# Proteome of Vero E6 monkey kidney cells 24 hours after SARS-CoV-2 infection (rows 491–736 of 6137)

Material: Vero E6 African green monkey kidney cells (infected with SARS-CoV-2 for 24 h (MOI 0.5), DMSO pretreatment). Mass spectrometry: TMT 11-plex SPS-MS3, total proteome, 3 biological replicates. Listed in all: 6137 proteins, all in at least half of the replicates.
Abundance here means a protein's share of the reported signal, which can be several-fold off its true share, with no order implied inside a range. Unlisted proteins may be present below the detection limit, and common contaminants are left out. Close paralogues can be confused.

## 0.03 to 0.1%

| gene | description | matched species |
| --- | --- | --- |
| 3a | ORF3a protein | Severe acute respiratory syndrome coronavirus 2 |
| A0A0D9QYS5 | Rad60-SLD domain-containing protein | Chlorocebus sabaeus |
| A0A0D9QZK8 | K Homology domain-containing protein | Chlorocebus sabaeus |
| A0A0D9QZR7 | DnaJ homolog subfamily A member 2 | Chlorocebus sabaeus |
| A0A0D9RA19 | Aldo_ket_red domain-containing protein | Chlorocebus sabaeus |
| A0A0D9RBZ5 | DnaJ homolog subfamily A member 1 | Chlorocebus sabaeus |
| A0A0D9REB3 | Glutathione hydrolase | Chlorocebus sabaeus |
| A0A0D9RER4 | HMA domain-containing protein | Chlorocebus sabaeus |
| A0A0D9RG34 | RRM domain-containing protein | Chlorocebus sabaeus |
| A0A0D9RKY6 | GLOBIN domain-containing protein | Chlorocebus sabaeus |
| A0A0D9RL86 | 60S ribosomal protein L4 | Chlorocebus sabaeus |
| A0A0D9RRQ8 | SURF6 domain-containing protein | Chlorocebus sabaeus |
| A0A0D9RXB8 | K Homology domain-containing protein | Chlorocebus sabaeus |
| A0A0D9S602 | Ribosomal_L28e domain-containing protein | Chlorocebus sabaeus |
| A0A0D9S8E0 | Aldo_ket_red domain-containing protein | Chlorocebus sabaeus |
| A0A0D9S9I8 | 60S ribosomal protein L13 | Chlorocebus sabaeus |
| A0A0D9SD09 | Histone H4 | Chlorocebus sabaeus |
| A0A0D9SDY5 | Large ribosomal subunit protein eL22 | Chlorocebus sabaeus |
| A0A0D9SE10 | WD40 repeat-containing protein SMU1 | Chlorocebus sabaeus |
| A0A0D9SE44 | 40S ribosomal protein S26 | Chlorocebus sabaeus |
| AARS | Alanyl-tRNA synthetase | Chlorocebus sabaeus |
| ABCB1 | ATP binding cassette subfamily B member 1 | Chlorocebus sabaeus |
| ACACA | Acetyl-CoA carboxylase alpha | Chlorocebus sabaeus |
| ACTN4 | Actinin alpha 4 | Chlorocebus sabaeus |
| AFG3L2 | AFG3 like matrix AAA peptidase subunit 2 | Chlorocebus sabaeus |
| AGL | Amylo-alpha-1, 6-glucosidase, 4-alpha-glucanotransferase | Chlorocebus sabaeus |
| AGPS | Alkylglycerone-phosphate synthase | Chlorocebus sabaeus |
| AHCYL1 | Adenosylhomocysteinase like 1 | Chlorocebus sabaeus |
| AIFM1 | Apoptosis inducing factor mitochondria associated 1 | Chlorocebus sabaeus |
| AIP | Peptidylprolyl isomerase | Chlorocebus sabaeus |
| AKAP13 | A-kinase anchoring protein 13 | Chlorocebus sabaeus |
| ALDH3A2 | Aldehyde dehydrogenase | Chlorocebus sabaeus |
| ALDH7A1 | Aldehyde dehydrogenase 7 family member A1 | Chlorocebus sabaeus |
| ANP32B | Acidic nuclear phosphoprotein 32 family member B | Chlorocebus sabaeus |
| ARL6IP5 | PRA1 family protein | Chlorocebus sabaeus |
| ARMT1 | Acidic residue methyltransferase 1 | Chlorocebus sabaeus |
| ARPC4 | Actin-related protein 2/3 complex subunit 4 | Chlorocebus sabaeus |
| ASL | Argininosuccinate lyase | Chlorocebus sabaeus |
| ATP6V1B2 | Vacuolar proton pump subunit B | Chlorocebus sabaeus |
| ATP6V1H | V-type proton ATPase subunit H | Chlorocebus sabaeus |
| ATXN2L | Ataxin 2 like | Chlorocebus sabaeus |
| BCLAF1 | BCL2 associated transcription factor 1 | Chlorocebus sabaeus |
| BICC1 | BicC family RNA binding protein 1 | Chlorocebus sabaeus |
| C19orf53 | Chromosome 19 open reading frame 53 | Chlorocebus sabaeus |
| CALD1 | Caldesmon 1 | Chlorocebus sabaeus |
| CALU | Calumenin | Chlorocebus sabaeus |
| CAPN2 | Calpain 2 | Chlorocebus sabaeus |
| CAV1 | Caveolin | Chlorocebus sabaeus |
| CCAR1 | Cell division cycle and apoptosis regulator 1 | Chlorocebus sabaeus |
| CCDC58 | Coiled-coil domain containing 58 | Chlorocebus sabaeus |
| CDC5L | Cell division cycle 5 like | Chlorocebus sabaeus |
| CEP170 | Centrosomal protein 170 | Chlorocebus sabaeus |
| CETN2 | Centrin 2 | Chlorocebus sabaeus |
| CHMP4B | Charged multivesicular body protein 4B | Chlorocebus sabaeus |
| CKAP5 | Cytoskeleton associated protein 5 | Chlorocebus sabaeus |
| CLASP2 | CLIP-associating protein 1 | Chlorocebus sabaeus |
| COPB2 | Coatomer protein complex subunit beta 2 | Chlorocebus sabaeus |
| COPS4 | COP9 signalosome subunit 4 | Chlorocebus sabaeus |
| CRYZ | Crystallin zeta | Chlorocebus sabaeus |
| CSNK2B | Casein kinase II subunit beta | Chlorocebus sabaeus |
| CTPS1 | CTP synthase | Chlorocebus sabaeus |
| CTSB | Cathepsin B | Chlorocebus sabaeus |
| CUL2 | Cullin 2 | Chlorocebus sabaeus |
| CUL3 | Cullin 3 | Chlorocebus sabaeus |
| CYP20A1 | Cytochrome P450 family 20 subfamily A member 1 | Chlorocebus sabaeus |
| DCTN1 | CAP-Gly domain-containing protein | Chlorocebus sabaeus |
| DCUN1D1 | DCN1-like protein | Chlorocebus sabaeus |
| DDAH2 | Dimethylarginine dimethylaminohydrolase 2 | Chlorocebus sabaeus |
| DDX1 | DEAD-box helicase 1 | Chlorocebus sabaeus |
| DLD | Dihydrolipoyl dehydrogenase | Chlorocebus sabaeus |
| DNAJB1 | DnaJ heat shock protein family (Hsp40) member B1 | Chlorocebus sabaeus |
| DST | Dystonin | Chlorocebus sabaeus |
| EEF1A2 | Elongation factor 1-alpha | Chlorocebus sabaeus |
| EHD1 | EH domain containing 1 | Chlorocebus sabaeus |
| EIF1AX | Eukaryotic translation initiation factor 1A X-linked | Chlorocebus sabaeus |
| EIF2S1 | Eukaryotic translation initiation factor 2 subunit alpha | Chlorocebus sabaeus |
| EIF4B | Eukaryotic translation initiation factor 4B | Chlorocebus sabaeus |
| EIF5A | eIF-5a domain-containing protein | Chlorocebus sabaeus |
| ELAVL1 | ELAV-like protein | Chlorocebus sabaeus |
| ELOC | Elongin C | Chlorocebus sabaeus |
| EML4 | EMAP like 4 | Chlorocebus sabaeus |
| ENAH | ENAH actin regulator | Chlorocebus sabaeus |
| ENO3 | Enolase 3 | Chlorocebus sabaeus |
| EPB41L1 | Erythrocyte membrane protein band 4.1 like 1 | Chlorocebus sabaeus |
| EPB41L3 | Erythrocyte membrane protein band 4.1 like 3 | Chlorocebus sabaeus |
| ERC1 | ELKS/RAB6-interacting/CAST family member 1 | Chlorocebus sabaeus |
| EWSR1 | EWS RNA binding protein 1 | Chlorocebus sabaeus |
| FKBP4 | Peptidylprolyl isomerase | Chlorocebus sabaeus |
| FUBP1 | Far upstream element binding protein 1 | Chlorocebus sabaeus |
| FXR1 | FMR1 autosomal homolog 1 | Chlorocebus sabaeus |
| GANAB | Glucosidase II alpha subunit | Chlorocebus sabaeus |
| GATD3 | Glutamine amidotransferase class 1 domain containing 3 | Chlorocebus sabaeus |
| GLOD4 | Glyoxalase domain containing 4 | Chlorocebus sabaeus |
| GMPR2 | GMP reductase | Chlorocebus sabaeus |
| GMPS | Guanine monophosphate synthase | Chlorocebus sabaeus |
| GNAI2 | G protein subunit alpha i2 | Chlorocebus sabaeus |
| GNPDA1 | Glucosamine-6-phosphate isomerase | Chlorocebus sabaeus |
| GOLGA4 | Golgin A4 | Chlorocebus sabaeus |
| GSTM4 | Glutathione S-transferase mu 4 | Chlorocebus sabaeus |
| HMGA1 | High mobility group AT-hook 1 | Chlorocebus sabaeus |
| HMGB2 | High mobility group box 2 | Chlorocebus sabaeus |
| HMGCL | 3-hydroxy-3-methylglutaryl-CoA lyase | Chlorocebus sabaeus |
| HNRNPC | Heterogeneous nuclear ribonucleoprotein C (C1/C2) | Chlorocebus sabaeus |
| HNRNPK | Heterogeneous nuclear ribonucleoprotein K | Chlorocebus sabaeus |
| HPRT1 | Hypoxanthine phosphoribosyltransferase 1 | Chlorocebus sabaeus |
| HSD17B10 | Hydroxysteroid 17-beta dehydrogenase 10 | Chlorocebus sabaeus |
| HSPA14 | Heat shock protein family A (Hsp70) member 14 | Chlorocebus sabaeus |
| HSPH1 | Heat shock protein family H (Hsp110) member 1 | Chlorocebus sabaeus |
| HTATSF1 | HIV-1 Tat specific factor 1 | Chlorocebus sabaeus |
| ILK | Integrin linked kinase | Chlorocebus sabaeus |
| ITGB3 | Integrin beta | Chlorocebus sabaeus |
| IVD | Isovaleryl-CoA dehydrogenase | Chlorocebus sabaeus |
| KARS | Lysine--tRNA ligase | Chlorocebus sabaeus |
| KHDRBS1 | KH RNA binding domain containing, signal transduction associated 1 | Chlorocebus sabaeus |
| KIF11 | Kinesin family member 11 | Chlorocebus sabaeus |
| KLC1 | Kinesin light chain 1 | Chlorocebus sabaeus |
| KPNA3 | Importin subunit alpha | Chlorocebus sabaeus |
| LARP7 | La ribonucleoprotein domain family member 7 | Chlorocebus sabaeus |
| LMAN2 | Lectin, mannose binding 2 | Chlorocebus sabaeus |
| LMNB1 | Lamin B1 | Chlorocebus sabaeus |
| LRRC47 | Leucine rich repeat containing 47 | Chlorocebus sabaeus |
| MAPRE1 | Microtubule associated protein RP/EB family member 1 | Chlorocebus sabaeus |
| MARS | Methionyl-tRNA synthetase | Chlorocebus sabaeus |
| MAT2B | Methionine adenosyltransferase 2 subunit beta | Chlorocebus sabaeus |
| MCM3 | DNA helicase | Chlorocebus sabaeus |
| MCTS1 | Malignant T-cell-amplified sequence | Chlorocebus sabaeus |
| MDH1 | Malate dehydrogenase | Chlorocebus sabaeus |
| ME2 | Malic enzyme | Chlorocebus sabaeus |
| MECP2 | Methyl-CpG-binding protein 2 | Chlorocebus sabaeus |
| MRPL11 | Mitochondrial ribosomal protein L11 | Chlorocebus sabaeus |
| MRPL3 | Mitochondrial ribosomal protein L3 | Chlorocebus sabaeus |
| MRPL4 | Mitochondrial ribosomal protein L4 | Chlorocebus sabaeus |
| MRPL58 | Mitochondrial ribosomal protein L58 | Chlorocebus sabaeus |
| MRPS23 | Mitochondrial ribosomal protein S23 | Chlorocebus sabaeus |
| NAA25 | N(alpha)-acetyltransferase 25, NatB auxiliary subunit | Chlorocebus sabaeus |
| NAA50 | N(alpha)-acetyltransferase 50, NatE catalytic subunit | Chlorocebus sabaeus |
| NAGK | N-acetylglucosamine kinase | Chlorocebus sabaeus |
| NCAPD2 | Condensin complex subunit 1 | Chlorocebus sabaeus |
| NDUFA7 | NADH dehydrogenase [ubiquinone] 1 alpha subcomplex subunit 7 | Chlorocebus sabaeus |
| NIBAN1 | Niban apoptosis regulator 1 | Chlorocebus sabaeus |
| NMD3 | 60S ribosomal export protein NMD3 | Chlorocebus sabaeus |
| NNT | Nicotinamide nucleotide transhydrogenase | Chlorocebus sabaeus |
| NQO1 | NAD(P)H quinone dehydrogenase 1 | Chlorocebus sabaeus |
| NUDT5 | Nudix hydrolase 5 | Chlorocebus sabaeus |
| NUP205 | Nucleoporin 205 | Chlorocebus sabaeus |
| NUP98 | Nucleoporin 98 | Chlorocebus sabaeus |
| NUTF2 | Nuclear transport factor 2 | Chlorocebus sabaeus |
| OAT | Ornithine aminotransferase | Chlorocebus sabaeus |
| OGDH | Oxoglutarate dehydrogenase | Chlorocebus sabaeus |
| OLA1 | Obg like ATPase 1 | Chlorocebus sabaeus |
| P4HA1 | Prolyl 4-hydroxylase subunit alpha 1 | Chlorocebus sabaeus |
| PC | Pyruvate carboxylase | Chlorocebus sabaeus |
| PDHB | Pyruvate dehydrogenase E1 component subunit beta | Chlorocebus sabaeus |
| PDIA6 | Protein disulfide isomerase family A member 6 | Chlorocebus sabaeus |
| PES1 | Pescadillo homolog | Chlorocebus sabaeus |
| PFDN6 | Prefoldin subunit 6 | Chlorocebus sabaeus |
| PFKP | ATP-dependent 6-phosphofructokinase | Chlorocebus sabaeus |
| PGM1 | Phosphoglucomutase 1 | Chlorocebus sabaeus |
| PLRG1 | Pleiotropic regulator 1 | Chlorocebus sabaeus |
| PMPCA | Peptidase, mitochondrial processing alpha subunit | Chlorocebus sabaeus |
| POLR2A | DNA-directed RNA polymerase subunit | Chlorocebus sabaeus |
| PPIH | Peptidyl-prolyl cis-trans isomerase | Chlorocebus sabaeus |
| PPL | Periplakin | Chlorocebus sabaeus |
| PPP5C | Serine/threonine-protein phosphatase | Chlorocebus sabaeus |
| PPP6R3 | Protein phosphatase 6 regulatory subunit 3 | Chlorocebus sabaeus |
| PPWD1 | Peptidylprolyl isomerase domain and WD repeat containing 1 | Chlorocebus sabaeus |
| PRMT5 | Protein arginine N-methyltransferase 5 | Chlorocebus sabaeus |
| PRPF8 | Pre-mRNA processing factor 8 | Chlorocebus sabaeus |
| PSMA2 | Proteasome subunit alpha type | Chlorocebus sabaeus |
| PSMA7 | Proteasome subunit alpha type | Chlorocebus sabaeus |
| PSMD3 | Proteasome 26S subunit, non-ATPase 3 | Chlorocebus sabaeus |
| PSMD6 | Proteasome 26S subunit, non-ATPase 6 | Chlorocebus sabaeus |
| PSMD8 | Proteasome 26S subunit, non-ATPase 8 | Chlorocebus sabaeus |
| PTER | Phosphotriesterase related | Chlorocebus sabaeus |
| PTK7 | Protein tyrosine kinase 7 (inactive) | Chlorocebus sabaeus |
| PYGB | Alpha-1,4 glucan phosphorylase | Chlorocebus sabaeus |
| RAB11B | RAB11B, member RAS oncogene family | Chlorocebus sabaeus |
| RAB13 | Ras-related protein Rab-13 | Chlorocebus sabaeus |
| RAB2B | RAB2B, member RAS oncogene family | Chlorocebus sabaeus |
| RAC3 | Rac family small GTPase 3 | Chlorocebus sabaeus |
| RAP1GDS1 | Rap1 GTPase-GDP dissociation stimulator 1 | Chlorocebus sabaeus |
| RCC2 | Regulator of chromosome condensation 2 | Chlorocebus sabaeus |
| RDX | Radixin | Chlorocebus sabaeus |
| RFC4 | Replication factor C subunit 4 | Chlorocebus sabaeus |
| RNH1 | Ribonuclease/angiogenin inhibitor 1 | Chlorocebus sabaeus |
| RPA1 | Replication protein A subunit | Chlorocebus sabaeus |
| RPL18A | 60S ribosomal protein L18a | Chlorocebus sabaeus |
| RPL23 | Large ribosomal subunit protein uL14 | Chlorocebus sabaeus |
| RPL9 | Ribosomal protein L9 | Chlorocebus sabaeus |
| RPRD1B | Regulation of nuclear pre-mRNA domain containing 1B | Chlorocebus sabaeus |
| RPS23 | Ribosomal protein S23 | Chlorocebus sabaeus |
| RPS6KA3 | Ribosomal protein S6 kinase | Chlorocebus sabaeus |
| S100A4 | Protein S100 | Chlorocebus sabaeus |
| SBDS | SBDS ribosome maturation factor | Chlorocebus sabaeus |
| SCP2 | Sterol carrier protein 2 | Chlorocebus sabaeus |
| SDHB | Succinate dehydrogenase [ubiquinone] iron-sulfur subunit, mitochondrial | Chlorocebus sabaeus |
| SEC24C | SEC24 homolog C, COPII coat complex component | Chlorocebus sabaeus |
| SERPINH1 | Serpin family H member 1 | Chlorocebus sabaeus |
| SF3B3 | Splicing factor 3b subunit 3 | Chlorocebus sabaeus |
| SFN | Stratifin | Chlorocebus sabaeus |
| SH3GLB1 | SH3 domain containing GRB2 like, endophilin B1 | Chlorocebus sabaeus |
| SMARCA5 | SWI/SNF related, matrix associated, actin dependent regulator of chromatin, subfamily a, member 5 | Chlorocebus sabaeus |
| SMARCC1 | SWI/SNF related, matrix associated, actin dependent regulator of chromatin subfamily c member 1 | Chlorocebus sabaeus |
| SNRPA1 | Small nuclear ribonucleoprotein polypeptide A' | Chlorocebus sabaeus |
| SNRPD2 | Small nuclear ribonucleoprotein Sm D2 | Chlorocebus sabaeus |
| SNRPD3 | Small nuclear ribonucleoprotein Sm D3 | Chlorocebus sabaeus |
| SNU13 | Ribonucloprotein | Chlorocebus sabaeus |
| SNX3 | Sorting nexin 3 | Chlorocebus sabaeus |
| SRBD1 | S1 RNA binding domain 1 | Chlorocebus sabaeus |
| SRRM2 | Serine/arginine repetitive matrix 2 | Chlorocebus sabaeus |
| SSR4 | Signal sequence receptor subunit 4 | Chlorocebus sabaeus |
| STT3A | STT3 oligosaccharyltransferase complex catalytic subunit A | Chlorocebus sabaeus |
| TARS2 | Threonyl-tRNA synthetase 2, mitochondrial | Chlorocebus sabaeus |
| TFG | Trafficking from ER to golgi regulator | Chlorocebus sabaeus |
| TGM2 | Transglutaminase 2 | Chlorocebus sabaeus |
| THOC2 | THO complex 2 | Chlorocebus sabaeus |
| THOP1 | Thimet oligopeptidase 1 | Chlorocebus sabaeus |
| TJP1 | Tight junction protein 1 | Chlorocebus sabaeus |
| TMED7 | Transmembrane p24 trafficking protein 7 | Chlorocebus sabaeus |
| TMEM43 | Transmembrane protein 43 | Chlorocebus sabaeus |
| TMOD3 | Tropomodulin 3 | Chlorocebus sabaeus |
| TMX3 | Thioredoxin related transmembrane protein 3 | Chlorocebus sabaeus |
| TNKS1BP1 | Tankyrase 1 binding protein 1 | Chlorocebus sabaeus |
| TOMM40 | Translocase of outer mitochondrial membrane 40 | Chlorocebus sabaeus |
| TOP2B | DNA topoisomerase 2 | Chlorocebus sabaeus |
| TPM4 | Tropomyosin 4 | Chlorocebus sabaeus |
| TPP2 | Tripeptidyl peptidase 2 | Chlorocebus sabaeus |
| TPR | Translocated promoter region, nuclear basket protein | Chlorocebus sabaeus |
| TRA2B | Transformer 2 beta homolog | Chlorocebus sabaeus |
| TRIR | Telomerase RNA component interacting RNase | Chlorocebus sabaeus |
| TSN | Translin | Chlorocebus sabaeus |
| TTLL12 | Tubulin tyrosine ligase like 12 | Chlorocebus sabaeus |
| TUFM | Elongation factor Tu | Chlorocebus sabaeus |
| U2SURP | U2 snRNP associated SURP domain containing | Chlorocebus sabaeus |
| UBL4A | Ubiquitin like 4A | Chlorocebus sabaeus |
| UFL1 | UFM1 specific ligase 1 | Chlorocebus sabaeus |
| UGDH | UDP-glucose 6-dehydrogenase | Chlorocebus sabaeus |
| UNC45A | Unc-45 myosin chaperone A | Chlorocebus sabaeus |
| UPP1 | Uridine phosphorylase | Chlorocebus sabaeus |
| UQCRC2 | Ubiquinol-cytochrome c reductase core protein 2 | Chlorocebus sabaeus |
| USP15 | Ubiquitin carboxyl-terminal hydrolase | Chlorocebus sabaeus |
| VDAC2 | Voltage dependent anion channel 2 | Chlorocebus sabaeus |
| WBP11 | WW domain binding protein 11 | Chlorocebus sabaeus |
| XPO7 | Exportin 7 | Chlorocebus sabaeus |
| XRN2 | 5'-3' exoribonuclease | Chlorocebus sabaeus |
| YWHAB | Tyrosine 3-monooxygenase/tryptophan 5-monooxygenase activation protein beta | Chlorocebus sabaeus |